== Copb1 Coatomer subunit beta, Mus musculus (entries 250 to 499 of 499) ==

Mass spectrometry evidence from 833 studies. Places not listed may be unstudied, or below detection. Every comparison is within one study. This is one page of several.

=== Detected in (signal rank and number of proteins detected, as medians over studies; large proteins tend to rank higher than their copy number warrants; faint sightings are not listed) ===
* epididymal white adipose tissue	#1000 of 4800 (5 studies, 240 to 1300)
* right atrium	#1100 of 5500 (2 studies, 840 to 1400)
* retina	#840 of 3100 (13 studies, middle half 500 to 1100)
* trachea	#540 of 1300 (1 study)
* cultured hippocampal neurons	#1000 of 4400 (1 study)
* liver-recruited macrophages	#1000 of 4600 (1 study)
* astrocytes	#1300 of 6800 (2 studies, 640 to 1900)
* primary neurons	#1500 of 9200 (1 study)
* BMA3.1A7 cells	#1200 of 5500 (1 study)
* Pfa1 embryonic fibroblasts	#690 of 1900 (1 study)
* aortic root	#780 of 2400 (1 study)
* aortic arch	#700 of 1900 (2 studies, 410 to 990)
* cortical GFP-negative cells	#1000 of 3900 (2 studies, 930 to 1100)
* hepatocytes	#1000 of 3900 (5 studies, 470 to 2300)
* brain	#1200 of 5100 (41 studies, middle half 740 to 1400)
* bone marrow-derived dendritic cells (Mus musculus with Murine coronavirus)	#830 of 2600 (1 study)
* C2C12 myoblasts	#680 of 1700 (1 study)
* glomerulus	#1100 of 4200 (5 studies, 190 to 2900)
* intestinal crypts	#1000 of 3800 (2 studies, 370 to 1700)
* Th17 cells	#1100 of 4600 (2 studies, 460 to 1800)
* Neuro-2a cells	#1200 of 5200 (4 studies, 670 to 1500)
* sciatic nerve	#1200 of 5500 (6 studies, 200 to 2700)
* brown adipose tissue	#1100 of 4300 (11 studies, middle half 940 to 1200)
* colon crypt stem cells	#680 of 1600 (1 study)
* striatum	#1300 of 5400 (8 studies, middle half 940 to 1400)
* dentate gyrus granule cell layer	#1100 of 3700 (1 study)
* nucleus accumbens	#1300 of 5400 (1 study)
* cortical projection neurons	#660 of 1400 (1 study)
* cornea	#580 of 1100 (1 study)
* neuroblastoma tumor	#1600 of 8200 (2 studies, 980 to 2200)
* cecal submucosal edema	#800 of 2100 (1 study)
* J774A.1 cells	#1400 of 5900 (1 study)
* ileum (Mus musculus with Schistosoma mansoni)	#580 of 1100 (1 study)
* pulmonary artery smooth muscle cells	#840 of 2200 (1 study)
* skin	#920 of 2600 (4 studies, 270 to 1100)
* immortalized bone marrow-derived macrophages	#1200 of 4400 (5 studies, 280 to 1400)
* muscle	#1100 of 3500 (2 studies, 800 to 1300)
* superior mesenteric artery	#890 of 2400 (1 study)
* cerebral cortex	#1200 of 4500 (15 studies, middle half 1100 to 1400)
* colon tuft cells	#540 of 830 (1 study)
* blood plasma	#930 of 2400 (1 study)
* primary hepatocytes	#1300 of 4900 (2 studies, 1100 to 1600)
* Hoxb8-FL cells	#990 of 2600 (1 study)
* skeletal muscle endothelial cells	#550 of 810 (1 study)
* tendon	#1100 of 3000 (2 studies, 1000 to 1100)
* hippocampus	#1300 of 4400 (39 studies, middle half 940 to 1700)
* muscle-tendon junction	#1200 of 3400 (1 study)
* cortex	#1500 of 5400 (2 studies, 1200 to 1800)
* suprachiasmatic nucleus	#790 of 1500 (1 study)
* splenic red pulp macrophages	#1600 of 6400 (1 study)
* cerebellum	#1500 of 5500 (9 studies, middle half 1100 to 2000)
* hypothalamus	#1600 of 6200 (6 studies, 1200 to 1800)
* triceps brachii muscle	#920 of 2000 (1 study)
* kidney cortex	#860 of 1700 (2 studies, 770 to 940)
* olfactory bulb	#1400 of 4800 (2 studies, 1100 to 1800)
* mast cells	#1700 of 6600 (1 study)
* heart	#1400 of 4000 (28 studies, middle half 820 to 1600)
* cardiomyocytes	#1600 of 5800 (2 studies, 1100 to 2200)
* brainstem	#1500 of 5000 (2 studies, 990 to 2100)
* calvaria	#1500 of 4600 (1 study)
* Hepa 1-6 cells	#1700 of 6100 (2 studies, 1100 to 2300)
* saliva	#1100 of 2700 (1 study)
* sperm	#1400 of 4200 (3 studies, 530 to 1800)
* tibialis anterior muscle	#1200 of 3000 (1 study)
* forearm bone	#1800 of 6400 (1 study)
* reticulocytes	#1000 of 2000 (1 study)
* soleus muscle	#1600 of 4800 (5 studies, 1500 to 2200)
* skeletal muscle	#1400 of 3600 (13 studies, middle half 1100 to 1700)
* ventral tegmental area	#1300 of 3200 (1 study)
* cochlea	#820 of 1300 (1 study)
* right ventricle	#1600 of 4900 (3 studies, 1400 to 1800)
* cerebrospinal fluid	#1200 of 2800 (1 study)
* kidney tubules	#1900 of 6100 (2 studies, 1400 to 2300)
* LSK hematopoietic stem and progenitor cells	#940 of 1500 (1 study)
* induced regulatory T cells	#1500 of 3800 (1 study)
* left ventricle	#1700 of 4900 (4 studies, 1500 to 1800)
* pelvis	#1900 of 6100 (1 study)
* splenic CD4+ T cells	#1000 of 1700 (1 study)
* femur	#2000 of 6200 (1 study)
* spinal cord	#1500 of 3400 (4 studies, 840 to 2100)
* rectus femoris muscle	#1400 of 2700 (1 study)
* quadriceps muscle	#1700 of 4000 (3 studies, 1100 to 2100)
* frontal cortex	#2000 of 5400 (2 studies, 1800 to 2200)
* circle of Willis	#1900 of 4000 (1 study)
* heart infarct border zone	#1700 of 2900 (1 study)
* gastrocnemius muscle	#2000 of 3800 (4 studies, 1800 to 2100)
* medial prefrontal cortex	#1700 of 2400 (1 study)
* dentate gyrus	#3100 of 4700 (1 study)

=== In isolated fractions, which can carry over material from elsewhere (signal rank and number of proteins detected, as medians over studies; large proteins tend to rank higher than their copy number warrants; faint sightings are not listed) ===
* COPI vesicles	#34 of 560 (1 study)
* primary myoblasts, cytoplasm	#100 of 3800 (1 study)
* embryonic fibroblasts, membranes	#180 of 3700 (1 study)
* J774 macrophages, light membranes	#170 of 3100 (1 study)
* SCLC cells, extracellular vesicles	#170 of 2300 (1 study)
* intestinal organoids, mitochondria	#190 of 2700 (1 study)
* pancreas, soluble fraction	#260 of 4000 (1 study)
* tail tendon, soluble fraction	#210 of 2600 (1 study)
* TKE2 cells, extracellular vesicles	#160 of 1200 (1 study)
* C2C12 cells, cytoplasm	#420 of 6900 (1 study)
* neocortex, 80S ribosomes	#250 of 2200 (1 study)
* brain endothelial cells, extracellular vesicles	#380 of 4900 (1 study)
* MH-S cells, extracellular vesicles	#350 of 4300 (1 study)
* astrocytes, culture medium	#340 of 3400 (1 study)
* pancreas, extracellular matrix-enriched fraction	#210 of 1200 (1 study)
* liver, cytoplasm	#520 of 6600 (1 study)
* dermal microvascular endothelial cells, extracellular vesicles	#380 of 3300 (1 study)
* bone marrow, cytoplasm	#570 of 7300 (1 study)
* iKras PDAC cells, OOPS organic phase	#370 of 2800 (1 study)
* pancreatic cancer cells, culture medium	#370 of 2800 (1 study)
* embryonic fibroblasts, cytoplasm	#320 of 2000 (1 study)
* brain, nucleus	#410 of 3100 (1 study)
* liver, post-nuclear supernatant	#460 of 3800 (1 study)
* T-cell blasts, T-cell immunological synaptosomes	#430 of 3300 (1 study)
* small intestinal epithelial cells, cytosol	#540 of 4900 (1 study)
* spleen, integral membranes	#380 of 2200 (1 study)
* macrophages, ribosomes	#310 of 1400 (1 study)
* cortical neurons, membranes	#360 of 1900 (1 study)
* embryonic stem cells, cytosol	#480 of 3300 (1 study)
* lung, nuclear extract	#750 of 7400 (1 study)
* embryonic stem cells, nuclear extract	#450 of 2700 (1 study)
* liver, nuclear extract	#720 of 6500 (1 study)
* hepatic stellate cells, cytosol	#500 of 3100 (1 study)
* MIN6 cells, extracellular vesicles	#290 of 1100 (1 study)
* tail tendon, high salt/SDS extract	#300 of 1100 (1 study)
* liver, extracellular vesicles	#330 of 1400 (1 study)
* MC38 cells, culture medium	#380 of 1800 (1 study)
* T-cell blasts, exosomes	#530 of 3500 (1 study)
* liver, membranes	#550 of 3500 (1 study)
* lung, extracellular vesicles	#560 of 3600 (1 study)
* brain microvessels, microvascular fragments	#910 of 9100 (1 study)
* retina photoreceptor segments, photoreceptor segments	#540 of 3000 (1 study)
* gastrocnemius muscle, soluble fraction	#640 of 4300 (1 study)
* epiblast stem cells, chromatin	#620 of 4000 (1 study)
* induced regulatory T cells, cell surface	#480 of 2400 (1 study)
* MC3T3-E1 cells, matrix vesicles	#400 of 1600 (1 study)
* retina outer nuclear layer, outer nuclear layer	#580 of 3200 (1 study)
* bone marrow, membranes	#950 of 8500 (1 study)
* mesothelial cells, cytosol	#680 of 4200 (1 study)
* brain, pericentric heterochromatin	#580 of 2800 (1 study)
* heart left ventricle, soluble fraction	#860 of 5500 (1 study)
* bone marrow neutrophils, neutrophil extracellular traps	#790 of 4600 (1 study)
* cancer-associated fibroblasts, culture medium	#690 of 3400 (1 study)
* gonadal white adipocytes, culture medium	#980 of 6900 (1 study)
* cerebral cortex, cytosol	#1100 of 8200 (1 study)
* neocortex, polysomes	#540 of 2000 (1 study)
* cerebral cortex, synaptoneurosomes	#1100 of 8600 (1 study)
* heart, membranes	#850 of 4900 (1 study)
* early differentiated embryonic stem cells, chromatin	#810 of 4200 (1 study)
* hippocampus, cytosol	#1100 of 7800 (1 study)
* RAW264.7 cells, phagosomes	#670 of 2800 (1 study)
* brown adipose tissue, mitochondria	#830 of 4300 (1 study)
* mesothelial cells, membranes	#1000 of 6000 (1 study)
* embryonic stem cells, nucleus	#980 of 5400 (2 studies, 540 to 1400)
* small intestinal epithelial cells, membranes	#1100 of 6400 (1 study)
* bone marrow neutrophils, neutrophil extracellular traps (Mus musculus with SFTS virus)	#860 of 4200 (1 study)
* cortical neuron soma, soma	#1000 of 5800 (1 study)
* 8661 pancreatic cancer cells, culture medium	#740 of 2600 (1 study)
* frontal cortex, synaptosomes	#790 of 3000 (1 study)
* kidney, nuclear extract	#1200 of 7200 (1 study)
* striatum, synaptosomes	#1300 of 7800 (1 study)
* retina, membranes	#950 of 4200 (1 study)
* liver, extracellular matrix	#780 of 2800 (1 study)
* 9091 pancreatic cancer cells, culture medium	#790 of 2700 (1 study)
* brain, synaptic vesicles	#860 of 3100 (1 study)
* E0771 LM2 cells, plasma membrane	#930 of 3300 (1 study)
* embryonic stem cells, mitotic chromosomes	#900 of 3100 (1 study)
* hepatic stellate cells, membranes	#1000 of 3900 (1 study)
* stem cells, chromatin	#1100 of 4300 (1 study)
* brown adipocytes, mitochondria	#960 of 3200 (1 study)
* cerebral cortex, synaptosomes	#1500 of 6400 (2 studies, 1000 to 2000)
* pluripotent stem cells, chromatin	#1500 of 5600 (1 study)
* hippocampus, synaptosomes	#1700 of 6400 (2 studies, 1100 to 2200)
* C2C12 cells, nucleus	#1700 of 5800 (1 study)

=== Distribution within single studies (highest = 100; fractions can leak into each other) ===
* right atrium 100, left atrium 97, right ventricle 47, left ventricle 43
* liver 100, kidney 65, brain 35
* spleen 100, thymus 55, lung 21, kidney 5
* cultured microglia 100, BV-2 cells 70, microglia 33
* liver 100, kidney 81, brain 46
* stomach 100, large intestine 88, lung 75, small intestine 66, down to skeletal muscle 9
* paw skin 100, dorsal root ganglion 93, dorsal spinal cord 40, sciatic nerve 39
* fractions of neural stem cells: cytosol 100, whole 74, nucleus 22
* retina 100, cone photoreceptors 30
* fractions of 4T1 cells: 2800 g pellet 100, large extracellular vesicles 84, blebbisomes 74, small extracellular vesicles 65, down to motile vesicles 8

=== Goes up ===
* trametinib plus nintedanib (3 days) vs untreated, in secreted proteins in concentrated culture supernatant of mouse 9091 pancreatic cancer cells: 1.7× (n=3)
* trametinib plus nintedanib (7 days) vs untreated, in secreted proteins in concentrated culture supernatant of mouse 9091 pancreatic cancer cells: 1.6× (n=3)
* angiotensin II infusion vs saline, in aorta segments of adult male Apoe-/- mice: 1.6× (n=48)
* angiotensin II infusion vs saline, in aorta segments of adult male Ldlr-/- mice: 2.8× (n=48)
* Cstb knockout vs wild type, in cerebellar synaptosomes of postnatal day 14 mice: 1.7× (n=5)
* 4 weeks high-fat diet then 4 weeks chow vs 8 weeks regular chow, in epididymal visceral white adipose tissue of mice: 1.7× (n=5)
* day 4 neutrophils vs day 0 progenitors, control cells, in neutrophils differentiated from mouse Hoxb8 cells for 4 days vs mouse Hoxb8 cell-derived progenitors, before differentiation: 1.6× (n=3)
* differentiated enterocyte-like state (Wnt inhibition with IWP-2) vs crypt-like state (Wnt stimulation with CHIR99021), in mini-gut organoids grown from mouse Lgr5+ intestinal stem cells in Matrigel: 1.5× (n=3)
* differentiated (Wnt inhibition, IWP-2) vs crypt-like (Wnt stimulation, CHIR99021), in mini-gut organoids grown in Matrigel from mouse Lgr5+ intestinal stem cells: 1.5× (n=3)
* NRF1 knockout vs control, in liver of adult C57BL/6 mice: 2.5× (n=12)
* 450 mOsm/l medium vs 350 mOsm/l control, both at 37 °C, in quiescent primary lung fibroblasts from mice, grown to confluence in culture: 1.3× (n=2)
* IgE, IL-4 and IL-33 vs untreated, in cultured primary mouse mast cells: 1.5× (n=4)
* postnatal day 5 vs day 2, in oocytes isolated from mouse ovaries: 1.6× (n=6)
* 24 h 2D culture of primary hepatocytes vs whole liver, in primary hepatocytes isolated from liver of adult male C57BL/6NTac mice and 2D-cultured vs liver of adult male C57BL/6NTac mice: 2.2× (n=8)
* Pkp2 conditional knockout vs control, in right ventricle of mice: 1.5× (n=5)
* smooth muscle-specific LRP1 knockout vs wild type, in superior mesenteric artery of 14-week-old mice: 1.5× (n=4)

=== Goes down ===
* blastocyst vs full-grown oocyte, in blastocysts from C57BL/6J female x PWK/PhJ male mice, cultured in vitro from 8-cell embryos vs full-grown oocytes of C57BL/6J female mice: 1.9× (n=2)
* 4 weeks vs 1 week of age, in brain of C57BL/6J mice: 1.6× (n=9)
* wild-type C. rodentium-attached cells (6 dpi) vs uninfected, in EpCAM+ colonic epithelial cells sorted from distal colon of C57BL/6 mice: 1.4× (n=3)
* Dmxl1 and Dmxl2 double knockout vs control sgRNA, in conditioned Opti-MEM medium (secretome) of doxycycline-induced Cas9 mouse embryonic fibroblasts: 2.4× (n=5)
* RAPIDASH eluate vs sucrose cushion pellet, in ribosome-associated proteins enriched by RAPIDASH from mouse E14 embryonic stem cells vs ribosome-containing sucrose cushion pellet from mouse E14 embryonic stem cells: 1.4× (n=3)
* Foxn1 overexpression vs GFP control, both in normoxia, in cultured mouse keratinocytes co-cultured with dermal fibroblasts: 2×
* Foxn1 overexpression vs GFP control, both in hypoxia, in cultured mouse keratinocytes co-cultured with dermal fibroblasts: 2.1×
* day 21 vs day 7 of osteogenic differentiation, in matrix vesicles isolated from extracellular matrix of MC3T3-E1 mouse osteoblast cultures: 1.8× (n=3)
* valinomycin with oleic acid vs valinomycin alone, in mouse NIH-3T3 fibroblasts: 1.8× (n=3)
* 14-week-old vs 4-week-old females, in sciatic nerve of C57BL/6J mice: 1.7× (n=3)
* proximal tubule megalin deletion vs Cre-negative control, before cardiac arrest and CPR, in 24 h urine collections from adult LRP2(fl/fl);apoE-Cre mice: 5.5× (n=2)

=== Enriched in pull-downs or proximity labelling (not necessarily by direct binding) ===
* Twinkle-K320E-APEX2 vs empty vector, in APEX2 proximity-labelling streptavidin pull-downs from mouse C2C12 myoblasts: 3× (n=3)
* doxycycline-induced V2 complementation vs no doxycycline, in BiCAP GFP-trap pull-downs of FAM134B1-Venus fragment complexes from C2C12 myotubes: 2.2× (n=4)
* CD5-OST pull-down vs wild-type control pull-down, not stimulated, in Strep-Tactin pull-downs from short-term expanded primary CD4+ T cells of mice: 7.3× (n=3)
* CD5-OST pull-down vs wild-type control pull-down, anti-CD3 and anti-CD4 stimulation for 30 s, in Strep-Tactin pull-downs from short-term expanded primary CD4+ T cells of mice: 8× (n=3)
* CD5-OST pull-down vs wild-type control pull-down, anti-CD3 and anti-CD4 stimulation for 120 s, in Strep-Tactin pull-downs from short-term expanded primary CD4+ T cells of mice: 7.4× (n=3)
* CD5-OST pull-down vs wild-type control pull-down, anti-CD3 and anti-CD4 stimulation for 300 s, in Strep-Tactin pull-downs from short-term expanded primary CD4+ T cells of mice: 13× (n=3)
* CD2-OST pull-down vs untagged wild-type control, non-stimulated, in Strep-Tactin pull-downs from primary CD4+ T cells of mice: 4.1× (n=3)
* CD3ζ-OST pull-down vs untagged control, both stimulated with N4 for 30 s, in Strep-Tactin pull-downs from short-term expanded OT-I CD8+ T cells of mice: 5.1× (n=3)
* CD3ζ-OST pull-down vs untagged control, both stimulated with G4 for 30 s, in Strep-Tactin pull-downs from short-term expanded OT-I CD8+ T cells of mice: 9× (n=3)
* ATG7(2) pull-down vs empty vector pull-down, in anti-FLAG pull-downs from Atg7 knockout mouse embryonic fibroblasts: 2.3× (n=3)
* DBT antibody IP vs IgG IP, wild-type mice, in anti-DBT immunoprecipitates from heart lysates of mice: quantified only in DBT IP WT (n=3)
* gamma1-COP-ultraID pull-down vs Ago2-ultraID pull-down, mock-treated, in streptavidin pull-downs from mouse P19 cells expressing gamma1-COP-ultraID vs streptavidin pull-downs from mouse P19 cells expressing ultraID-Ago2: quantified only in gamma1-COP mock (n=3)
* gamma2-COP-ultraID pull-down vs Ago2-ultraID pull-down, mock-treated, in streptavidin pull-downs from mouse P19 cells expressing gamma2-COP-ultraID vs streptavidin pull-downs from mouse P19 cells expressing ultraID-Ago2: quantified only in gamma2-COP mock (n=3)
* R3 peptide pull-down vs A3 control peptide pull-down, in pull-downs with biotinylated peptides from sciatic nerve axoplasm of mice: 10× (n=3)
* R4 peptide pull-down vs N4 control peptide pull-down, in pull-downs with biotinylated peptides from sciatic nerve axoplasm of mice: quantified only in R4 peptide (n=3)

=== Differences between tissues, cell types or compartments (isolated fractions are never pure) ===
* MoVes vs small EVs, in extracellular vesicles from mouse 4T1 breast cancer cells: 7.2× lower (n=3)
* MoVes vs large EVs, in extracellular vesicles from mouse 4T1 breast cancer cells: 12× lower (n=3)
* isolated brain endothelial cells vs full brain tissue, in Mus musculus: 1.8× higher (n=4)
* secretory progenitors and deep crypt secretory cells vs stem cells, in Mus musculus: 2.4× higher (n=3)
* dorsal spinal cord vs dorsal root ganglia, in Mus musculus: 2.2× lower (n=6)
* kidney vs brain, in Mus musculus: 1.8× higher (n=2)
* kidney vs brain, in Mus musculus: 1.7× higher (n=2)
* kidney vs liver, ZT4, in Mus musculus nuclear extract: 1.7× lower (n=3)
* kidney vs liver, ZT7, in Mus musculus nuclear extract: 1.7× lower (n=3)
* left atrium vs left ventricle, in heart tissue of mice: 2.2× higher (n=3)
* liver vs brain, in Mus musculus: 2.9× higher (n=2)
* liver vs brain, in Mus musculus: 2.1× higher (n=2)
* lung vs kidney, in Mus musculus: 3.5× higher (n=3)
* lung vs liver, in Mus musculus membranes: 4.5× higher (n=3)
* lung vs liver, ZT7, in Mus musculus nuclear extract: 1.7× lower (n=3)
* nucleus vs whole cell input, in mouse neural stem cells: 3.4× lower (n=4)
* nucleus vs cytosol, in mouse neural stem cells: 4.5× lower (n=4)
* right atrium vs right ventricle, in heart tissue of mice: 2.1× higher (n=3)
* exosomes vs parental cell lysate, in Mus musculus T-cell blasts: 2.3× lower (n=3)
* thymus vs spleen, in Mus musculus: 2.1× lower (n=3)

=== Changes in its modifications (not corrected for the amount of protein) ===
* S371 phosphorylation (Q9JIF7): human ULK1 re-expression vs vector control, both starved in HBSS, in ULK1/ULK2 double knockout mouse embryonic fibroblasts: 4.9× higher (n=5)
* S371 phosphorylation (Q9JIF7): pilocarpine-induced status epilepticus vs mock treatment, both 4 h after, diazepam given to both, in hippocampus of adult male C57BL/6N mice: 2.2× higher (n=4)
* S371 phosphorylation (Q9JIF7): pilocarpine-induced status epilepticus vs mock treatment, both 24 h after, diazepam given to both, in hippocampus of adult male C57BL/6N mice: 2.6× higher (n=4)
* S371 phosphorylation (Q9JIF7): 32 °C vs 37 °C, both in 350 mOsm/l medium, in quiescent primary lung fibroblasts from mice, grown to confluence in culture: 1.7× lower (n=2)
* S530 phosphorylation (Q9JIF7): human ULK1 re-expression vs vector control, both starved in HBSS, in ULK1/ULK2 double knockout mouse embryonic fibroblasts: 9.4× higher (n=5)
* S644 phosphorylation (Q9JIF7): human ULK1 re-expression vs vector control, both starved in HBSS, in ULK1/ULK2 double knockout mouse embryonic fibroblasts: 6.6× higher (n=5)